== Pseudomonas aeruginosa Probable transporter (PA4719) ==

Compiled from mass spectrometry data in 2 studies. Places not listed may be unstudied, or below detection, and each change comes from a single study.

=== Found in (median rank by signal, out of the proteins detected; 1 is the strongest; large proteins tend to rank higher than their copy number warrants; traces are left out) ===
cultured cells (Pseudomonas aeruginosa with Pseudomonas phage WCHPA-P1) | #2200 of 3400 (1 study)

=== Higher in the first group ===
Pseudomonas aeruginosa cultured in LB medium to early stationary phase | oxaborole-resistant mutant 5 vs wild type | 2× (n=4)
Pseudomonas aeruginosa cultured in LB medium to early stationary phase | oxaborole-resistant mutant 7 vs wild type | 1.6× (n=4)
Pseudomonas aeruginosa cultured in LB medium to early stationary phase | oxaborole-resistant mutant 10 vs wild type | 2.8× (n=4)
Pseudomonas aeruginosa cultured in LB medium to early stationary phase | oxaborole-resistant mutant 11 vs wild type | 2.6× (n=4)